== Profilin 1 overexpression in human NCI-H1299 non-small cell lung cancer cells ==

Profilin 1 (PFN1) is a small actin-binding protein that delivers actin monomers to growing filaments and so shapes the cytoskeleton. NCI-H1299 non-small cell lung cancer cells were given PFN1 by lentiviral transduction and compared with cells carrying the empty vector, both harvested during logarithmic growth. The study links PFN1 to metastasis through increased shedding of microvesicles, driven by ROCK1 activation and myosin light chain phosphorylation.

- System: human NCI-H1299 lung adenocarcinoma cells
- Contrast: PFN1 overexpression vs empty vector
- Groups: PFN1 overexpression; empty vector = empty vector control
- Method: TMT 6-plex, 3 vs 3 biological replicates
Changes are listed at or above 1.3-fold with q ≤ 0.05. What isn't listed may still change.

Of 4811 proteins tested, 20 were higher and 31 lower in “PFN1 overexpression” than in “empty vector”.

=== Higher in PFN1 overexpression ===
Gene name	Protein id	Fold	Same direction in	q
SRA1	Q9HD15	6.9-fold	3/3	0.0001
MTERF4	Q7Z6M4	4.6-fold	3/3	0.02
HTRA2	O43464	4-fold	3/3	0.0003
ARMH3	Q5T2E6	2.7-fold	3/3	0.007
F2RL1	P55085	2.7-fold	3/3	0.02
TMEM68	Q96MH6	2.6-fold	3/3	0.007
FNDC3B	Q53EP0	2.4-fold	3/3	0.05
MTMR6	Q9Y217	2.3-fold	3/3	0.02
MRFAP1	Q9Y605	2.1-fold	3/3	0.05
PFN1	P07737	2-fold	3/3	0.006
TAF12	Q16514	1.9-fold	3/3	0.03
FAM50A	Q14320	1.8-fold	3/3	0.02
MED24	O75448	1.8-fold	3/3	0.008
MTX2	O75431	1.8-fold	3/3	0.03
CHCHD6	Q9BRQ6	1.8-fold	3/3	0.03
CDK6	Q00534	1.7-fold	3/3	0.05
NDUFAF7	Q7L592	1.7-fold	3/3	0.04
GOLGA2	Q08379	1.7-fold	3/3	0.02
POLA1	P09884	1.6-fold	3/3	0.04
P3H3	Q8IVL6	1.5-fold	3/3	0.05

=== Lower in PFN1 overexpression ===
Gene name	Accession	Fold	Same direction in	q
FAH	P16930	7.4-fold	3/3	0.0003
PSMB3	P49720	3.8-fold	3/3	0.05
PSMA6	P60900	3.5-fold	3/3	0.003
TRMT5	Q32P41	3.2-fold	3/3	0.001
PFN2	P35080	3.1-fold	3/3	0.02
BET1L	Q9NYM9	3-fold	3/3	0.002
PDPK1	O15530	3-fold	3/3	0.004
GCSH	P23434	3-fold	3/3	0.02
FCF1	Q9Y324	2.7-fold	3/3	0.02
PSMB8	P28062	2.6-fold	3/3	0.02
STK39	Q9UEW8	2.5-fold	3/3	0.007
PSMB4	P28070	2.5-fold	3/3	0.02
PSMB6	P28072	2.5-fold	3/3	0.005
ABHD10	Q9NUJ1	2.4-fold	3/3	0.03
CTSZ	Q9UBR2	2.4-fold	3/3	0.02
SLFN5	Q08AF3	2.3-fold	3/3	0.02
PSMB5	P28074	2.3-fold	3/3	0.02
PSMA1	P25786	2.2-fold	3/3	0.007
EIF3D	O15371	2.2-fold	3/3	0.008
PSMA5	P28066	2.2-fold	3/3	0.02
PSMA3	P25788	2.1-fold	3/3	0.005
RRAGA	Q7L523	2.1-fold	3/3	0.05
ATXN3	P54252	2-fold	3/3	0.02
PSMB2	P49721	2-fold	3/3	0.009
PSMB1	P20618	2-fold	3/3	0.04
CALD1	Q05682	2-fold	3/3	0.02
LANCL2	Q9NS86	1.9-fold	3/3	0.04
CIAO1	O76071	1.9-fold	3/3	0.02
HK1	P19367	1.7-fold	3/3	0.02
CWF19L1	Q69YN2	1.7-fold	3/3	0.04
GTF3C3	Q9Y5Q9	1.5-fold	3/3	0.05

PFN1 itself rises about twofold. Profilin-2 falls about threefold, and many 20S proteasome core subunits (PSMA1, PSMA3, PSMA5, PSMA6, PSMB1 to PSMB6 and the immunoproteasome subunit PSMB8) are lower together. Each side is a single transduced population, so some differences may reflect the line rather than PFN1 itself.